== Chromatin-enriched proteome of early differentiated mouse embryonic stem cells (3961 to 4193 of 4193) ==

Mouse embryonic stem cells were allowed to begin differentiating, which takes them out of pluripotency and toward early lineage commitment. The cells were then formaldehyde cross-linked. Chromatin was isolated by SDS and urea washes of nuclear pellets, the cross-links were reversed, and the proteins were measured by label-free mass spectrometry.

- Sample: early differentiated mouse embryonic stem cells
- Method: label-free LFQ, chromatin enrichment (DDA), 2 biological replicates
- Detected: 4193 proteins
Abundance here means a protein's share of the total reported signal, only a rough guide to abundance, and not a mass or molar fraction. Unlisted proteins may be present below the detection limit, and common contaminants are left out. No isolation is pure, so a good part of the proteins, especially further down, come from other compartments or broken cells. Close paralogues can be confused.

Symbol	Accession	Protein	Share (ppm)
Necap2	Q9D1J1	Adaptin ear-binding coat-associated protein 2	2.5
Tfam	P40630	Transcription factor A, mitochondrial	2.5
Dock11	A2AF47	Dedicator of cytokinesis protein 11	2.5
Znf598	Q80YR4	E3 ubiquitin-protein ligase ZNF598	2.5
Atg5	Q99J83	Autophagy protein 5	2.5
Pip4k2c	Q91XU3	Phosphatidylinositol 5-phosphate 4-kinase type-2 gamma	2.5
Phc3	Q8CHP6	Polyhomeotic-like protein 3	2.5
Haus8	Q99L00	HAUS augmin-like complex subunit 8	2.5
Spcs1	Q9D958	Signal peptidase complex subunit 1	2.4
Fkbp15	Q6P9Q6	FK506-binding protein 15	2.4
Gm4782	E9QA42		2.4
Nlrp4f	Q66X05	NACHT, LRR and PYD domains-containing protein 4F	2.4
Hook1	Q8BIL5	Protein Hook homolog 1	2.4
Dock9	Q8BIK4	Dedicator of cytokinesis protein 9	2.4
Snapin	Q9Z266	SNARE-associated protein Snapin	2.4
Mettl27	Q8BY07	Methyltransferase like 27	2.4
Chchd6	Q91VN4	MICOS complex subunit Mic25	2.4
Hus1	Q8BQY8	Checkpoint protein HUS1	2.4
Myl3/Myl1	P09542	Myosin light chain 3	2.4
Lrrc57	Q9D1G5	Leucine-rich repeat-containing protein 57	2.4
Sptlc1	O35704	Serine palmitoyltransferase 1	2.4
Gcdh	Q60759	Glutaryl-CoA dehydrogenase, mitochondrial	2.4
Tet3	Q8BG87	Methylcytosine dioxygenase TET3	2.4
Fdxr	Q61578	NADPH:adrenodoxin oxidoreductase, mitochondrial	2.3
Ccnd1	P25322	G1/S-specific cyclin-D1	2.3
Gstp2	P46425	Glutathione S-transferase P 2	2.3
Lsm11	Q8BUV6	U7 snRNA-associated Sm-like protein LSm11	2.3
Acadsb	Q9DBL1	Short/branched chain specific acyl-CoA dehydrogenase, mitochondrial	2.3
Aldh6a1	Q9EQ20	Methylmalonate-semialdehyde/malonate-semialdehyde dehydrogenase [acylating], mitochondrial	2.3
Rfx4	Q7TNK1	Transcription factor RFX4	2.3
Rps27l	Q6ZWY3	Small ribosomal subunit protein eS27-like	2.3
Apool	Q78IK4	MICOS complex subunit Mic27	2.3
Mkln1	O89050	Muskelin	2.3
Ascc3	E9PZJ8	Activating signal cointegrator 1 complex subunit 3	2.3
Ndufa10	Q99LC3	NADH dehydrogenase [ubiquinone] 1 alpha subcomplex subunit 10, mitochondrial	2.3
Vps26c	O35075	Vacuolar protein sorting-associated protein 26C	2.2
Xiap	Q60989	E3 ubiquitin-protein ligase XIAP	2.2
Hcfc2	Q9D968	Host cell factor 2	2.2
Cnpy2	Q9QXT0	Protein canopy homolog 2	2.2
Ktn1	Q61595	Kinectin	2.2
Zfp958	F6R9A8	Zinc finger protein 958	2.2
Atp5pf	P97450	ATP synthase peripheral stalk subunit F6, mitochondrial	2.2
Phaf1	Q922R1	Phagosome assembly factor 1	2.2
Stambp	Q9CQ26	STAM-binding protein	2.2
Golm1	Q91XA2	Golgi membrane protein 1	2.2
Foxr2	Q3UM89	Forkhead box protein R2	2.2
Ide	Q9JHR7	Insulin-degrading enzyme	2.2
Ltv1	Q6NSQ7	Protein LTV1 homolog	2.2
Smg9	Q9DB90	Nonsense-mediated mRNA decay factor SMG9	2.2
Spag9	Q58A65	C-Jun-amino-terminal kinase-interacting protein 4	2.1
Commd10	Q8JZY2	COMM domain-containing protein 10	2.1
Ripk1	Q60855	Receptor-interacting serine/threonine-protein kinase 1	2.1
Znf503	Q7TMA2	Zinc finger protein 503	2.1
Pus3	Q9JI38	tRNA pseudouridine(38/39) synthase	2.1
Ube2a	Q9Z255	Ubiquitin-conjugating enzyme E2 A	2.1
Faap100	A2ACJ2	Fanconi anemia core complex-associated protein 100	2.1
Hsf2bp	Q9D4G2	Heat shock factor 2-binding protein	2.1
Nefh	P19246	Neurofilament heavy polypeptide	2.1
Zbtb39	Q6PDK0	Zinc finger and BTB domain containing 39	2.1
Rflnb	Q5SVD0	Refilin-B	2
Cdk5rap3	Q99LM2	CDK5 regulatory subunit-associated protein 3	2
Slc7a5	Q9Z127	Large neutral amino acids transporter small subunit 1	2
Saraf	Q8R3Q0	Store-operated calcium entry-associated regulatory factor	2
Bicra	F8VPZ9	BRD4-interacting chromatin-remodeling complex-associated protein	2
Usp1	Q8BJQ2	Ubiquitin carboxyl-terminal hydrolase 1	2
Fnta	Q61239	Protein farnesyltransferase/geranylgeranyltransferase type-1 subunit alpha	2
Ankle2	Q6P1H6	Ankyrin repeat and LEM domain-containing protein 2	2
Stx12	Q9ER00	Syntaxin-12	2
Ppp4r1	Q8K2V1	Serine/threonine-protein phosphatase 4 regulatory subunit 1	2
Setd7	Q8VHL1	Histone-lysine N-methyltransferase SETD7	2
Bcl10	Q9Z0H7	B-cell lymphoma/leukemia 10	2
Alkbh8	Q80Y20	tRNA (carboxymethyluridine(34)-5-O)-methyltransferase ALKBH8	2
Akr1b7	P21300	Aldo-keto reductase family 1 member B7	2
Crbn	Q8C7D2	Protein cereblon	2
Tpmt	O55060	Thiopurine S-methyltransferase	2
Arhgap11a	Q80Y19	Rho GTPase-activating protein 11A	1.9
Elf1	Q60775	ETS-related transcription factor Elf-1	1.9
Brk1	Q91VR8	Protein BRICK1	1.9
Wwp2	Q9DBH0	NEDD4-like E3 ubiquitin-protein ligase WWP2	1.9
Acaa2	Q8BWT1	3-ketoacyl-CoA thiolase, mitochondrial	1.9
Tarbp1	E9Q368	tRNA (guanosine(18)-2'-O)-methyltransferase TARBP1	1.9
Uxs1	Q91XL3	UDP-glucuronic acid decarboxylase 1	1.9
Prps2	Q9CS42	Ribose-phosphate pyrophosphokinase 2	1.9
Agap1	Q8BXK8	Arf-GAP with GTPase, ANK repeat and PH domain-containing protein 1	1.9
Rhpn2	Q8BWR8	Rhophilin-2	1.9
Cryab	P23927	Alpha-crystallin B chain	1.9
Cops7b	Q8BV13	COP9 signalosome complex subunit 7b	1.9
Spg21	Q9CQC8	Maspardin	1.9
Ulk1	O70405	Serine/threonine-protein kinase ULK1	1.8
Bnc2	Q8BMQ3	Zinc finger protein basonuclin-2	1.8
Ldlr	P35951	Low-density lipoprotein receptor	1.8
Slit3	Q9WVB4	Slit homolog 3 protein	1.8
Foxa2	P35583	Hepatocyte nuclear factor 3-beta	1.8
Gsk3a	Q2NL51	Glycogen synthase kinase-3 alpha	1.8
Gldc	Q91W43	Glycine dehydrogenase (decarboxylating), mitochondrial	1.8
Rabggta	Q9JHK4	Geranylgeranyl transferase type-2 subunit alpha	1.8
Pura	P42669	Transcriptional activator protein Pur-alpha	1.8
Rps15	P62843	Small ribosomal subunit protein uS19	1.8
Brip1	Q5SXJ3	Fanconi anemia group J protein homolog	1.8
Tnrc18	Q80WC3	Trinucleotide repeat-containing gene 18 protein	1.8
Mbtps1	Q9WTZ2	Membrane-bound transcription factor site-1 protease	1.8
Dtx3	Q80V91	Probable E3 ubiquitin-protein ligase DTX3	1.8
Gemin6	Q9CX53	Gem-associated protein 6	1.8
Nuak2	Q8BZN4	NUAK family SNF1-like kinase 2	1.8
Ccdc77	Q9CZH8	Coiled-coil domain-containing protein 77	1.7
Kbtbd4	Q8R179	Kelch repeat and BTB domain-containing protein 4	1.7
Gna11	P21278	Guanine nucleotide-binding protein subunit alpha-11	1.7
Lrrc42	Q8R2U7	Leucine-rich repeat-containing protein 42	1.7
Appl2	Q8K3G9	DCC-interacting protein 13-beta	1.7
Arb2a	Q3TNH5	Cotranscriptional regulator ARB2A	1.7
Zfp820	E9Q5G8	Zinc finger protein 820	1.7
Asxl2	Q8BZ32	Putative Polycomb group protein ASXL2	1.7
Rraga/Rragb	Q80X95	Ras-related GTP-binding protein A	1.7
Stk3	Q9JI10	Serine/threonine-protein kinase 3	1.7
Pacs1	Q8K212	Phosphofurin acidic cluster sorting protein 1	1.7
Donson	Q9QXP4	Protein downstream neighbor of Son	1.7
Lztfl1	Q9JHQ5	Leucine zipper transcription factor-like protein 1	1.7
Synpo	Q8CC35	Synaptopodin	1.7
Thap12	Q9CUX1	52 kDa repressor of the inhibitor of the protein kinase	1.7
Naxe	Q8K4Z3	NAD(P)H-hydrate epimerase	1.7
Eif1ad	Q3THJ3	Probable RNA-binding protein EIF1AD	1.7
Hgh1	Q8C3I8	Protein HGH1 homolog	1.7
Paat	Q9D2Q3	ATPase PAAT	1.7
Map1lc3a	Q91VR7	Microtubule-associated protein 1 light chain 3 alpha	1.6
Pbxip1	Q3TVI8	Pre-B-cell leukemia transcription factor-interacting protein 1	1.6
Vps45	P97390	Vacuolar protein sorting-associated protein 45	1.6
Slmap	Q3URD3	Sarcolemmal membrane-associated protein	1.6
Prag1	Q571I4	Inactive tyrosine-protein kinase PRAG1	1.6
Asb3	Q9WV72	Ankyrin repeat and SOCS box protein 3	1.6
Gnpat	P98192	Dihydroxyacetone phosphate acyltransferase	1.6
Plekhg1	Q3UX37	Pleckstrin homology domain containing, family G (with RhoGef domain) member 1	1.6
Cdyl2	Q9D5D8	Chromodomain Y-like protein 2	1.6
Cfap300	Q8CC70	Cilia- and flagella-associated protein 300	1.6
Fbxo5	Q7TSG3	F-box only protein 5	1.6
Pter	Q60866	N-acetyltaurine hydrolase	1.6
Zbtb17	Q60821	Zinc finger and BTB domain-containing protein 17	1.6
Pkp2	Q9CQ73	Plakophilin-2	1.6
Erbin	Q80TH2	Erbin	1.6
Tmed10	Q9D1D4	Transmembrane emp24 domain-containing protein 10	1.6
Camsap2	Q8C1B1	Calmodulin-regulated spectrin-associated protein 2	1.6
Cisd2	Q9CQB5	CDGSH iron-sulfur domain-containing protein 2	1.6
Zfp42	P22227	Zinc finger protein 42	1.6
Cop1	Q9R1A8	E3 ubiquitin-protein ligase COP1	1.5
Cenpl	Q3U3S3	Centromere protein L	1.5
Wnt5b/Wnt5a	P22726	Protein Wnt-5b	1.5
Abhd6	Q8R2Y0	Monoacylglycerol lipase ABHD6	1.5
Stxbp4	Q9WV89	Syntaxin-binding protein 4	1.5
Nat2	P50295	Arylamine N-acetyltransferase 2	1.5
Smurf2	A2A5Z6	E3 ubiquitin-protein ligase SMURF2	1.5
Kbtbd8	Q3UQV5	Kelch repeat and BTB domain-containing protein 8	1.5
Tmem43	Q9DBS1	Transmembrane protein 43	1.5
Upf3b	Q3ULL6	UPF3 regulator of nonsense transcripts homolog B (yeast)	1.5
Pstk	Q8BP74	L-seryl-tRNA(Sec) kinase	1.5
Zswim3	Q8CFL8	Zinc finger SWIM domain-containing protein 3	1.5
Synpo2	Q91YE8	Synaptopodin-2	1.4
Zfp36l1	P23950	mRNA decay activator protein ZFP36L1	1.4
Tatdn2	B7ZNL9	TatD DNase domain containing 2	1.4
Scly	Q9JLI6	Selenocysteine lyase	1.4
Mapkapk3	Q3UMW7	MAP kinase-activated protein kinase 3	1.4
Kifap3	P70188	Kinesin-associated protein 3	1.4
Q9D7E4	Q9D7E4	UPF0449 protein C19orf25 homolog	1.4
Zfp105	G3X9I0	Zinc finger protein 105	1.4
Tuba3a	P05214	Tubulin alpha-3 chain	1.4
Gphn	Q8BUV3	Gephyrin	1.3
Dennd10	Q9D8N2	DENN domain-containing protein 10	1.3
Galnt7	Q80VA0	N-acetylgalactosaminyltransferase 7	1.3
Cyld	Q80TQ2	Ubiquitin carboxyl-terminal hydrolase CYLD	1.3
Prkaca	P05132	cAMP-dependent protein kinase catalytic subunit alpha	1.3
Cep76	Q0VEJ0	Centrosomal protein of 76 kDa	1.3
Fbxo2	Q80UW2	F-box only protein 2	1.3
Bahd1	Q497V6	Bromo adjacent homology domain-containing 1 protein	1.3
Kank4	Q6P9J5	KN motif and ankyrin repeat domain-containing protein 4	1.3
Hdac4	Q6NZM9	Histone deacetylase 4	1.3
Map7	O88735	Ensconsin	1.2
Abcc5	Q9R1X5	ATP-binding cassette sub-family C member 5	1.2
Tfg	Q8C2C6	PB1 domain-containing protein	1.2
Taf4b	G5E8Z2	Transcription initiation factor TFIID subunit 4B	1.2
Spats2l	Q91WJ7	SPATS2-like protein	1.2
Dync2li1	Q8K0T2	Cytoplasmic dynein 2 light intermediate chain 1	1.2
Polr1h	Q791N7	DNA-directed RNA polymerase I subunit RPA12	1.1
Adamts12	Q811B3	A disintegrin and metalloproteinase with thrombospondin motifs 12	1.1
Nemf	Q8CCP0	Ribosome quality control complex subunit NEMF	1.1
Mtif2	Q91YJ5	Translation initiation factor IF-2, mitochondrial	1.1
Aff3	P51827	AF4/FMR2 family member 3	1.1
Hdac6	Q9Z2V5	Protein deacetylase HDAC6	1.1
Q8C3W1	Q8C3W1	Uncharacterized protein C1orf198 homolog	1.1
Ubac2	Q8R1K1	Ubiquitin-associated domain-containing protein 2	1.1
Cemip	Q8BI06	Cell migration-inducing and hyaluronan-binding protein	1.1
Bcl7a	Q9CXE2	B-cell CLL/lymphoma 7 protein family member A	1.1
Ltbp3	Q61810	Latent-transforming growth factor beta-binding protein 3	1.1
Glrx	Q9QUH0	Glutaredoxin-1	1.1
Bahcc1	Q3UHR0	BAH and coiled-coil domain-containing protein 1	1.1
Dctd	Q8K2D6	Deoxycytidylate deaminase	1.1
Myo1e	E9Q634	Unconventional myosin-Ie	1.1
RO60	O08848	RNA-binding protein Ro60	1
Pank4	Q80YV4	4'-phosphopantetheine phosphatase	1
Atp7a	Q64430	Copper-transporting ATPase 1	1
Aasdhppt	Q9CQF6	L-aminoadipate-semialdehyde dehydrogenase-phosphopantetheinyl transferase	1
Poglut1	Q8BYB9	Protein O-glucosyltransferase 1	0.98
Ift122	Q6NWV3	Intraflagellar transport protein 122 homolog	0.98
Ubn1	Q4G0F8	Ubinuclein-1	0.96
Fbxl20	Q9CZV8	F-box/LRR-repeat protein 20	0.91
Armcx3	Q8BHS6	Armadillo repeat-containing X-linked protein 3	0.9
Dlg5	E9Q9R9	Disks large homolog 5	0.89
Glrx5	Q80Y14	Glutaredoxin-related protein 5, mitochondrial	0.89
Ercc6l2	Q9JIM3	DNA excision repair protein ERCC-6-like 2	0.88
Hsd17b4	P51660	Peroxisomal multifunctional enzyme type 2	0.85
Mecr	Q9DCS3	Enoyl-[acyl-carrier-protein] reductase, mitochondrial	0.85
Hmcn1	D3YXG0	Hemicentin-1	0.84
Fam83h	Q148V8	Protein FAM83H	0.82
Ppp3cb	P48453	Serine/threonine-protein phosphatase 2B catalytic subunit beta isoform	0.81
Usp26	Q99MX1	Ubiquitin carboxyl-terminal hydrolase 26	0.79
Zswim8	Q3UHH1	Zinc finger SWIM domain-containing protein 8	0.78
Egfr	Q01279	Epidermal growth factor receptor	0.78
Zfp267	F7A4H5	Zinc finger protein 267	0.77
Hoxc8	P09025	Homeobox protein Hox-C8	0.75
Caskin2	Q8VHK1	Caskin-2	0.74
Tmem35a	Q9D328	Novel acetylcholine receptor chaperone	0.7
Fam114a2	Q8VE88	Protein FAM114A2	0.67
Pdhx	Q8BKZ9	Pyruvate dehydrogenase protein X component, mitochondrial	0.64
Dcp2	Q9CYC6	m7GpppN-mRNA hydrolase	0.62
Acsf2	Q8VCW8	Medium-chain acyl-CoA ligase ACSF2, mitochondrial	0.61
Gan	Q8CA72	Gigaxonin	0.61
Ccdc106	Q3ULM0	Coiled-coil domain-containing protein 106	0.6
Mtmr3	Q8K296	Phosphatidylinositol-3,5-bisphosphate 3-phosphatase MTMR3	0.55
Zfp420	Q7TMN8	Zfp420 protein	0.55
Evl	P70429	Ena/VASP-like protein	0.55
Fntb	Q8K2I1	Protein farnesyltransferase subunit beta	0.49
Pcdha4	O88689	Protocadherin alpha-4	0.46
Asxl1	P59598	Polycomb group protein ASXL1	0.4
E9PV31	E9PV31		0.36
Synm	Q70IV5	Synemin	0.26
Msl3	Q9WVG9	MSL complex subunit 3	0.19